Title: Pusl1 (tRNA pseudouridine synthase-like 1) in Mus musculus

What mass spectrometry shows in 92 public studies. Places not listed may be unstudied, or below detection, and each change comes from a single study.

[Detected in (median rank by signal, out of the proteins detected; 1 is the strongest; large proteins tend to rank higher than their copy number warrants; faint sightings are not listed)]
• Y1 cells	rank 740 of 3400 (1 study)
• KP-1 cells	rank 1400 of 3600 (1 study)
• mini-oocytes	rank 2400 of 6000 (1 study)
• KPK cells	rank 2000 of 3700 (1 study)
• spinal cord stem cell cultures	rank 2500 of 4900 (1 study)
• liver-recruited macrophages	rank 2400 of 4600 (1 study)
• lung tumor	rank 2400 of 4400 (1 study)
• hepatoma cells	rank 3500 of 8600 (1 study)
• B16-F10 cells	rank 3300 of 7400 (1 study)
• fetal liver HSPCs	rank 2500 of 3800 (1 study)
• hepatocytes	rank 3500 of 7100 (2 studies, 3200 to 3800)
• full-grown oocytes	rank 2700 of 4200 (1 study)
• cultured microglia	rank 3500 of 7000 (1 study)
• hematopoietic progenitor cells	rank 3400 of 6600 (1 study)
• oocytes	rank 2600 of 3700 (1 study)
• IMG microglial cells	rank 3800 of 7700 (2 studies, 3700 to 3900)
• CD4+ T cells	rank 3700 of 7100 (3 studies, 3600 to 5000)
• heart	rank 3500 of 6000 (1 study)
• pancreas	rank 4000 of 7900 (1 study)
• pancreatic cancer organoids	rank 3300 of 5100 (1 study)
• liver	rank 3700 of 6600 (16 studies, middle half 2900 to 4400)
• microglia	rank 3900 of 7000 (1 study)
• intestinal organoids	rank 3400 of 5300 (2 studies, 3000 to 3800)
• peritoneal macrophages	rank 3900 of 6800 (1 study)
• fibroblasts	rank 4200 of 7900 (1 study)
• CD8+ T cells	rank 4000 of 6800 (10 studies, middle half 3700 to 4200)
• BV-2 cells	rank 3800 of 6200 (3 studies, 3100 to 4200)
• colon epithelial cells	rank 4200 of 7700 (1 study)
• LLC cells	rank 3600 of 5500 (1 study)
• embryonic stem cells	rank 3900 of 6600 (4 studies, 2800 to 5600)
• colon epithelium (Mus musculus with Citrobacter rodentium)	rank 3900 of 6300 (1 study)
• C2C12 cells	rank 4300 of 7200 (1 study)
• activated B cells	rank 4600 of 7800 (2 studies, 3300 to 5900)
• embryonic fibroblasts	rank 4400 of 7200 (6 studies, 3400 to 5800)
• muscle stem cells	rank 4300 of 6900 (1 study)
• lymph node T cells	rank 4400 of 7000 (1 study)
• Neuro-2a cells	rank 4500 of 7200 (2 studies, 4200 to 4900)
• cytotoxic T cells	rank 4700 of 6800 (2 studies, 4600 to 4700)
• ML-1 cells	rank 4900 of 7000 (1 study)
• Th2 cells	rank 4900 of 7100 (1 study)
• spermatogonia	rank 5100 of 7300 (1 study)
• Hepa 1-6 cells	rank 5300 of 7800 (1 study)
• B cells	rank 5200 of 7500 (1 study)
• bone marrow-derived macrophages	rank 5500 of 8000 (2 studies, 5400 to 5500)
• blood progenitor cells	rank 5700 of 8300 (1 study)
• kidney	rank 6700 of 11000 (1 study)
• visceral adipose tissue	rank 6100 of 8700 (1 study)
• brain	rank 6500 of 9900 (1 study)

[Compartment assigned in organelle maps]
• mitochondrion	E14TG2a cells

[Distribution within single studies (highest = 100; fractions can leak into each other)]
• fractions of 4T1 cells: blebbisomes 100, motile vesicles 81, 2800 g pellet 10, large extracellular vesicles 7

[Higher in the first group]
• LPS and IL-4 (24 h) vs naive, in CD19+ B cells sorted from lymph nodes of adult C57BL/6 mice: 1.6-fold (n=3)
• anti-CD40 + IL-4 (40 h) vs naive, in B cells purified from lymph nodes of adult C57BL/6 mice: 2.1-fold (n=3)
• anti-IgM + anti-CD40 (40 h) vs naive, in B cells purified from lymph nodes of adult C57BL/6 mice: 2.5-fold (n=3)
• anti-IgM + anti-CD40 + IL-4 (40 h) vs naive, in B cells purified from lymph nodes of adult C57BL/6 mice: 2.5-fold (n=3)
• anti-IgM + IL-4 (40 h) vs naive, in B cells purified from lymph nodes of adult C57BL/6 mice: 2.1-fold (n=3)
• CD3/CD28 activation for 24 h vs non-stimulated, empty vector, in primary CD4+ T cells from mice transduced with an empty vector: 1.6-fold (n=4)
• CD3/CD28 activation for 48 h vs non-stimulated, empty vector, in primary CD4+ T cells from mice transduced with an empty vector: 1.7-fold (n=4)
• DSS colitis day 80 vs healthy, in decellularized extracellular matrix of colon from mice: 3.6-fold (n=5)
• CYLD-deficient vs wild-type, day 4 of reprogramming, in mouse embryonic fibroblasts and early iPSC colonies during reprogramming with Yamanaka factors: 1.6-fold (n=3)
• Ssbp1 knockout vs control, in ultrapure mitochondria isolated from hearts of 17-week-old mice: 2.6-fold (n=5)
• Slc33a1 knockout with empty vector vs Slc33a1 cDNA add-back, in Slc33a1 knockout KPK mouse lung cancer cells: 1.3-fold (n=3)
• lanifibranor (30 mg/kg, 21 days) vs vehicle, in liver of female Lal-/- (lysosomal acid lipase-deficient) mice: 1.6-fold (n=4)
• liver-specific Lonp1 knockout vs wild type, in liver of mice: 2-fold (n=3)
• 4F mini-oocytes (day 21) vs in vivo fully grown oocytes, in oocyte-like cells (mini-oocytes) induced in culture from mouse embryonic stem cells vs fully grown oocytes collected from ovaries of mice: 1.8-fold (n=3)
• 8F mini-oocytes (day 21) vs in vivo fully grown oocytes, in oocyte-like cells (mini-oocytes) induced in culture from mouse embryonic stem cells vs fully grown oocytes collected from ovaries of mice: 1.8-fold (n=3)
• zygotene vs leptotene spermatocytes, in sorted male germ cells from mouse testis: 1.5-fold (n=3)

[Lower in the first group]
• Myc knockout vs control, in splenic follicular B cells from mice, sorted and activated in culture with anti-IgM and IL-4 for 24 h: 1.7-fold (n=3)
• rapamycin vs no rapamycin, both with anti-IgM + anti-CD40 + IL-4, in primary B cells from mouse lymph nodes, activated in culture: 4-fold (n=3)
• germline Ucp1 knockout vs wild type, in brown adipose tissue of adult mice: 1.5-fold (n=8)
• Usp30 knockout vs wild type, IL-2 maintained, in in vitro activated cytotoxic T lymphocytes from mouse, maintained in IL-2: 8.8-fold (n=4)
• Usp30 knockout vs wild type, both restimulated with anti-CD3 for 4.5 h, in in vitro activated cytotoxic T lymphocytes from mouse, maintained in IL-2: 6.7-fold (n=4)
• Usp30 knockout vs wild type, both restimulated with anti-CD3 for 4.5 h plus cycloheximide, in in vitro activated cytotoxic T lymphocytes from mouse, maintained in IL-2: 6.1-fold (n=4)
• 72 h of epiblast-like cell induction vs untreated, in mouse embryonic stem cells (E14TG2a) differentiated towards epiblast-like cells: 2.1-fold (n=4)
• IMT vs vehicle, both on a chow diet, in ultrapure mitochondria isolated from liver of adult male C57BL/6N mice on a chow diet: 1.9-fold (n=3)

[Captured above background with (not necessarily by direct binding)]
• microcystin-LR beads vs empty beads, double knockout cells, in microcystin-LR bead pull-downs from mouse embryonic fibroblasts: 3.5-fold (n=3)
• RACK2 pull-down vs beads without RACK2, in pull-downs with avidin beads from mouse liver lysate: 4.4-fold (n=2)
• RACK2 pull-down vs beads without RACK2, both with 10 uM KIKIC peptide, in pull-downs with avidin beads from mouse liver lysate: 4.7-fold (n=2)

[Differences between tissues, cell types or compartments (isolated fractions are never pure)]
• MoVes vs small EVs, in extracellular vesicles from mouse 4T1 breast cancer cells: quantified only in MoVes (n=3)
• MoVes vs large EVs, in extracellular vesicles from mouse 4T1 breast cancer cells: 10-fold higher (n=3)